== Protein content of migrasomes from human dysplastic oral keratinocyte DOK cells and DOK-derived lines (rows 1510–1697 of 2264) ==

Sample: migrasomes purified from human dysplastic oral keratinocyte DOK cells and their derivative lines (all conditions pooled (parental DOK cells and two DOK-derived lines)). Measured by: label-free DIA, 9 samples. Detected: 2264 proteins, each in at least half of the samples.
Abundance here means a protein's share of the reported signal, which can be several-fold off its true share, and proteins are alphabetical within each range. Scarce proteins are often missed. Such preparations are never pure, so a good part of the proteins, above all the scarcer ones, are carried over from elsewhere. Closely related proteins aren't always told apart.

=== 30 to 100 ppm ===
- AAAS – Aladin	annotated in: nucleus and nuclear pore complex
- ACAT2 – Acetyl-CoA acetyltransferase, cytosolic	annotated in: cytoplasm and cytosol
- ANP32B – Acidic leucine-rich nuclear phosphoprotein 32 family member B	annotated in: nucleus and cytoplasm
- ARHGEF1 – Rho guanine nucleotide exchange factor 1	annotated in: cytoplasm and membrane
- BAX – Apoptosis regulator BAX	annotated in: mitochondrion and cytoplasm
- BRI3BP – BRI3-binding protein	annotated in: mitochondrion
- BZW2 – eIF5-mimic protein 1	annotated in: cytoplasm
- CARS1 – Cysteine--tRNA ligase, cytoplasmic	annotated in: cytoplasm
- CSNK2A2 – Casein kinase II subunit alpha'	annotated in: nucleus and cytoplasm
- EIF1AY/EIF1AX – Eukaryotic translation initiation factor 1A, Y-chromosomal	annotated in: cytoplasm
- EIF3I – Eukaryotic translation initiation factor 3 subunit I	annotated in: cytoplasm
- EIF4G2 – Eukaryotic translation initiation factor 4 gamma 2
- EMC8 – ER membrane protein complex subunit 8	annotated in: endoplasmic reticulum
- EPS15L1 – Epidermal growth factor receptor substrate 15-like 1	annotated in: cell membrane and nucleus
- FRRS1 – Ferric-chelate reductase 1	annotated in: membrane
- GMPS – GMP synthase [glutamine-hydrolyzing]	annotated in: cytoplasm and cytosol
- GNS – N-acetylglucosamine-6-sulfatase	annotated in: lysosome
- GPR107 – Protein GPR107	annotated in: cell membrane and Golgi
- H2AZ1/H2AZ2 – Histone H2A.Z	annotated in: nucleus and chromosome
- HACD2 – Very-long-chain (3R)-3-hydroxyacyl-CoA dehydratase 2	annotated in: endoplasmic reticulum
- KIF20A – Kinesin-like protein KIF20A	annotated in: Golgi and cytoplasm
- L2HGDH – L-2-hydroxyglutarate dehydrogenase, mitochondrial	annotated in: mitochondrion
- LRATD2 – Protein LRATD2
- MAP1LC3B2/MAP1LC3B – Microtubule-associated protein 1 light chain 3 beta 2	annotated in: cytoplasmic vesicle and autophagosome membrane
- MARCHF5 – E3 ubiquitin-protein ligase MARCHF5	annotated in: mitochondrion and endoplasmic reticulum
- MRPL18 – Large ribosomal subunit protein uL18m	annotated in: mitochondrion
- MRPL23 – Large ribosomal subunit protein uL23m	annotated in: mitochondrion
- MRPS15 – Small ribosomal subunit protein uS15m	annotated in: mitochondrion
- MRPS28 – Small ribosomal subunit protein bS1m	annotated in: mitochondrion
- NACA – Nascent polypeptide-associated complex subunit alpha, muscle-specific form	annotated in: cytoplasm and nucleus
- NONO – Non-POU domain-containing octamer-binding protein	annotated in: nucleus and nucleolus
- PALS2 – Protein PALS2	annotated in: membrane
- PDPR – Pyruvate dehydrogenase phosphatase regulatory subunit, mitochondrial	annotated in: mitochondrion
- PICALM – Phosphatidylinositol-binding clathrin assembly protein	annotated in: cell membrane and membrane
- PKN2 – Serine/threonine-protein kinase N2	annotated in: cytoplasm and nucleus
- PLCD3 – 1-phosphatidylinositol 4,5-bisphosphate phosphodiesterase delta-3	annotated in: membrane and cytoplasm
- PRPSAP2 – Phosphoribosyl pyrophosphate synthase-associated protein 2
- PSMB9 – Proteasome subunit beta type-9	annotated in: cytoplasm and nucleus
- PSMC4 – 26S proteasome regulatory subunit 6B	annotated in: cytoplasm and nucleus
- PSMD6 – 26S proteasome non-ATPase regulatory subunit 6
- RAB38 – Ras-related protein Rab-38	annotated in: cell membrane and melanosome
- RAP2C – Ras-related protein Rap-2c	annotated in: cytoplasm and recycling endosome membrane
- RPL32 – Large ribosomal subunit protein eL32	annotated in: cytoplasm
- SBDS – Ribosome maturation protein SBDS	annotated in: cytoplasm and nucleus
- SCO1 – Protein SCO1 homolog, mitochondrial	annotated in: mitochondrion
- SEL1L – Protein sel-1 homolog 1	annotated in: endoplasmic reticulum
- SLC6A6 – Sodium- and chloride-dependent taurine transporter	annotated in: cell membrane
- STEAP3 – Metalloreductase STEAP3	annotated in: endosome membrane
- SUPT16H – FACT complex subunit SPT16	annotated in: nucleus and chromosome
- SURF4 – Surfeit locus protein 4	annotated in: endoplasmic reticulum and Golgi
- TBC1D2 – TBC1 domain family member 2A	annotated in: cytoplasm and cytoplasmic vesicle
- TFB1M – Dimethyladenosine transferase 1, mitochondrial	annotated in: mitochondrion
- TGOLN2 – Trans-Golgi network integral membrane protein 2	annotated in: cell membrane and Golgi
- TIMMDC1 – Complex I assembly factor TIMMDC1, mitochondrial	annotated in: mitochondrion
- TRIM29 – Tripartite motif-containing protein 29	annotated in: cytoplasm and lysosome
- USP9X – Ubiquitin carboxyl-terminal hydrolase 9X	annotated in: cytoplasm and cytosol
- VPS29 – Vacuolar protein sorting-associated protein 29	annotated in: cytoplasm and membrane
- WLS – Protein wntless homolog	annotated in: Golgi and cytoplasmic vesicle membrane

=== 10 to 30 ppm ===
- ABCC5 – ATP-binding cassette sub-family C member 5	annotated in: basolateral cell membrane and Golgi
- ABCF2 – ATP-binding cassette sub-family F member 2
- ABHD11 – sn-1-specific diacylglycerol lipase ABHD11	annotated in: mitochondrion
- ABHD12 – Lysophosphatidylserine lipase ABHD12	annotated in: endoplasmic reticulum
- ABR – Active breakpoint cluster region-related protein	annotated in: cell projection and dendritic spine
- ACOX1 – Peroxisomal acyl-coenzyme A oxidase 1	annotated in: peroxisome
- ACTR1A – Alpha-centractin	annotated in: cytoplasm and cytoskeleton
- ADGRE5 – Adhesion G protein-coupled receptor E5	annotated in: cell membrane and secreted
- ADPGK – ADP-dependent glucokinase	annotated in: secreted
- AIMP1 – Aminoacyl tRNA synthase complex-interacting multifunctional protein 1	annotated in: nucleus and cytoplasm
- ANO1 – Anoctamin-1	annotated in: apical cell membrane and presynapse
- APP – Amyloid-beta precursor protein	annotated in: cell membrane and membrane
- ARHGEF16 – Rho guanine nucleotide exchange factor 16	annotated in: cytoplasm
- ATP6V1H – V-type proton ATPase subunit H	annotated in: cytoplasmic vesicle and clathrin-coated vesicle membrane
- BAG6 – Large proline-rich protein BAG6	annotated in: cytoplasm and cytosol
- BCR – Breakpoint cluster region protein	annotated in: postsynaptic density and cell projection
- BOLA2 – BolA-like protein 2	annotated in: cytoplasm and nucleus
- BROX – BRO1 domain-containing protein BROX	annotated in: nucleus
- CAPZA2 – F-actin-capping protein subunit alpha-2
- CARHSP1 – Calcium-regulated heat-stable protein 1	annotated in: cytoplasm and p-body
- CEMIP2 – Cell surface hyaluronidase CEMIP2	annotated in: cell membrane
- CRELD2 – Protein disulfide isomerase CRELD2	annotated in: endoplasmic reticulum
- CRKL – Crk-like protein
- CRTAP – Cartilage-associated protein	annotated in: secreted and extracellular space
- CSNK1G3 – Casein kinase I isoform gamma-3	annotated in: cytoplasm
- CST3 – Cystatin-C	annotated in: secreted
- CTSC – Dipeptidyl peptidase 1	annotated in: lysosome
- CYP2S1 – Cytochrome P450 2S1	annotated in: endoplasmic reticulum and microsome membrane
- DNAAF5 – Dynein axonemal assembly factor 5	annotated in: cytoplasm and dynein axonemal particle
- DNAJB12 – DnaJ homolog subfamily B member 12	annotated in: endoplasmic reticulum and nucleus
- DNAJC10 – DnaJ homolog subfamily C member 10	annotated in: endoplasmic reticulum
- DNAJC7 – DnaJ homolog subfamily C member 7	annotated in: cytoplasm and nucleus
- DNM2 – Dynamin-2	annotated in: cytoplasm and cytoskeleton
- DNPEP – Aspartyl aminopeptidase	annotated in: cytoplasm
- EIF3H – Eukaryotic translation initiation factor 3 subunit H	annotated in: cytoplasm
- EIF4B – Eukaryotic translation initiation factor 4B
- EIF5B – Eukaryotic translation initiation factor 5B	annotated in: cytoplasm
- EMC3 – ER membrane protein complex subunit 3	annotated in: endoplasmic reticulum
- EPB41L2 – Band 4.1-like protein 2	annotated in: cytoplasm and cytoskeleton
- EPRS1 – Bifunctional glutamate/proline--tRNA ligase	annotated in: cytoplasm and cytosol
- ETFDH – Electron transfer flavoprotein-ubiquinone oxidoreductase, mitochondrial	annotated in: mitochondrion
- FAS – Tumor necrosis factor receptor superfamily member 6	annotated in: cell membrane and membrane raft
- FDFT1 – Squalene synthase	annotated in: endoplasmic reticulum
- FOXRED1 – FAD-dependent oxidoreductase domain-containing protein 1	annotated in: mitochondrion
- GCDH – Glutaryl-CoA dehydrogenase, mitochondrial	annotated in: mitochondrion
- GGT1 – Glutathione hydrolase 1 proenzyme	annotated in: cell membrane
- GLIPR2 – Golgi-associated plant pathogenesis-related protein 1	annotated in: Golgi
- GNA15 – Guanine nucleotide-binding protein subunit alpha-15
- GPX1 – Glutathione peroxidase 1	annotated in: cytoplasm and mitochondrion
- GPX8 – Probable glutathione peroxidase 8	annotated in: membrane
- GRHPR – Glyoxylate reductase/hydroxypyruvate reductase
- GTPBP10 – GTP-binding protein 10	annotated in: nucleus and nucleolus
- HEXA – Beta-hexosaminidase subunit alpha	annotated in: lysosome
- HNRNPF – Heterogeneous nuclear ribonucleoprotein F	annotated in: nucleus and nucleoplasm
- HS2ST1 – Heparan sulfate 2-O-sulfotransferase 1	annotated in: Golgi
- IFIT3 – Interferon-induced protein with tetratricopeptide repeats 3	annotated in: cytoplasm and mitochondrion
- IL18 – Interleukin-18	annotated in: cytoplasm and cytosol
- IPO4 – Importin-4	annotated in: cytoplasm and nucleus
- IPO9 – Importin-9	annotated in: cytoplasm and nucleus
- ITM2B – Integral membrane protein 2B	annotated in: Golgi and cell membrane
- KARS1 – Lysine--tRNA ligase	annotated in: cytoplasm and cytosol
- KIAA2013 – Uncharacterized protein KIAA2013	annotated in: membrane
- KLC2 – Kinesin light chain 2	annotated in: cytoplasm and cytoskeleton
- LIMS1 – LIM and senescent cell antigen-like-containing domain protein 1	annotated in: cell junction and focal adhesion
- LIPA – Lysosomal acid lipase/cholesteryl ester hydrolase	annotated in: lysosome
- MACROH2A1 – Core histone macro-H2A.1	annotated in: nucleus and chromosome
- MAP4 – Microtubule-associated protein 4	annotated in: cytoplasm and cytoskeleton
- MAPK14 – Mitogen-activated protein kinase 14	annotated in: cytoplasm and nucleus
- MARK2 – Serine/threonine-protein kinase MARK2	annotated in: cell membrane and cytoplasm
- MARS1 – Methionine--tRNA ligase, cytoplasmic	annotated in: cytoplasm and cytosol
- MAT2B – Methionine adenosyltransferase 2 subunit beta
- MATR3 – Matrin-3	annotated in: nucleus
- MFGE8 – Lactadherin	annotated in: membrane and secreted
- MFSD10 – Major facilitator superfamily domain-containing protein 10	annotated in: nucleus and cell membrane
- MMGT1 – ER membrane protein complex subunit 5	annotated in: endoplasmic reticulum and Golgi
- MRPL2 – Large ribosomal subunit protein uL2m	annotated in: mitochondrion
- MRPL40 – Large ribosomal subunit protein mL40	annotated in: mitochondrion
- MRPL42 – Large ribosomal subunit protein mL42	annotated in: mitochondrion
- MRPL50 – Large ribosomal subunit protein mL50	annotated in: mitochondrion
- MRPS10 – Small ribosomal subunit protein uS10m	annotated in: mitochondrion
- MRPS21 – Small ribosomal subunit protein bS21m	annotated in: mitochondrion
- NAXE – NAD(P)H-hydrate epimerase	annotated in: mitochondrion and secreted
- NHSL3 – NHS-like protein 3
- NPLOC4 – Nuclear protein localization protein 4 homolog	annotated in: cytoplasm and cytosol
- NRM – Nurim	annotated in: nucleus
- NXN – Nucleoredoxin	annotated in: cytoplasm and cytosol
- OCLN – Occludin	annotated in: cell membrane and cell junction
- PAFAH1B3 – Platelet-activating factor acetylhydrolase IB subunit alpha1	annotated in: cytoplasm
- PCDH1 – Protocadherin-1	annotated in: cell junction and cell membrane
- PDIA5 – Protein disulfide-isomerase A5	annotated in: endoplasmic reticulum
- PFAS – Phosphoribosylformylglycinamidine synthase	annotated in: cytoplasm
- PFDN2 – Prefoldin subunit 2	annotated in: nucleus and cytoplasm
- PIGK – GPI-anchor transamidase	annotated in: endoplasmic reticulum
- PIGO – GPI ethanolamine phosphate transferase 3, catalytic subunit	annotated in: endoplasmic reticulum
- PLEK2 – Pleckstrin-2	annotated in: cell projection and lamellipodium membrane
- PPIL1 – Peptidyl-prolyl cis-trans isomerase-like 1	annotated in: nucleus
- PPP2R2A – Serine/threonine-protein phosphatase 2A 55 kDa regulatory subunit B alpha isoform
- PPP3R1 – Calcineurin subunit B type 1	annotated in: cytoplasm and cytosol
- PPP4R1 – Serine/threonine-protein phosphatase 4 regulatory subunit 1
- PPP5C – Serine/threonine-protein phosphatase 5	annotated in: nucleus and cytoplasm
- PRKAA1 – 5'-AMP-activated protein kinase catalytic subunit alpha-1	annotated in: cytoplasm and nucleus
- PSPH – Phosphoserine phosphatase	annotated in: cytoplasm and cytosol
- PTBP1 – Polypyrimidine tract-binding protein 1	annotated in: nucleus
- PTGES2 – Prostaglandin E synthase 2	annotated in: Golgi and cytoplasm
- PTPA – Serine/threonine-protein phosphatase 2A activator	annotated in: cytoplasm and nucleus
- RPL13A – Large ribosomal subunit protein uL13	annotated in: cytoplasm
- RPL29 – Large ribosomal subunit protein eL29	annotated in: cytoplasm
- RPS28 – Small ribosomal subunit protein eS28	annotated in: cytoplasm and cytosol
- RTCB – RNA-splicing ligase RtcB homolog	annotated in: nucleus and cytoplasm
- SCAMP4 – Secretory carrier-associated membrane protein 4	annotated in: membrane
- SEPTIN10 – Septin-10	annotated in: cytoplasm and cytoskeleton
- SLC20A2 – Sodium-dependent phosphate transporter 2	annotated in: cell membrane and apical cell membrane
- SLC25A15 – Mitochondrial ornithine transporter 1	annotated in: mitochondrion
- SLC35F6 – Solute carrier family 35 member F6	annotated in: mitochondrion and lysosome
- SNAP29 – Synaptosomal-associated protein 29	annotated in: cytoplasm and Golgi
- SNX1 – Sorting nexin-1	annotated in: endosome membrane and Golgi
- SNX17 – Sorting nexin-17	annotated in: cytoplasm and early endosome
- SRSF3 – Serine/arginine-rich splicing factor 3	annotated in: nucleus and cytoplasm
- STUB1 – E3 ubiquitin-protein ligase CHIP	annotated in: cytoplasm and nucleus
- SUGT1 – Protein SGT1 homolog	annotated in: cytoplasm and nucleus
- SYNJ2BP – Synaptojanin-2-binding protein	annotated in: mitochondrion
- TM9SF1 – Transmembrane 9 superfamily member 1	annotated in: lysosome and cytoplasmic vesicle
- TOR1B – Torsin-1B	annotated in: endoplasmic reticulum and nucleus
- TXN2 – Thioredoxin, mitochondrial	annotated in: mitochondrion
- UBE2I – SUMO-conjugating enzyme UBC9	annotated in: nucleus and cytoplasm
- UQCC2 – Ubiquinol-cytochrome c reductase complex assembly factor 2	annotated in: mitochondrion
- VPS28 – Vacuolar protein sorting-associated protein 28 homolog	annotated in: cell membrane and late endosome membrane
- VTA1 – Vacuolar protein sorting-associated protein VTA1 homolog	annotated in: cytoplasm and endosome membrane
- WASL – Actin nucleation-promoting factor WASL	annotated in: cytoplasm and cytoskeleton
- ZYX – Zyxin	annotated in: cytoplasm and cytoskeleton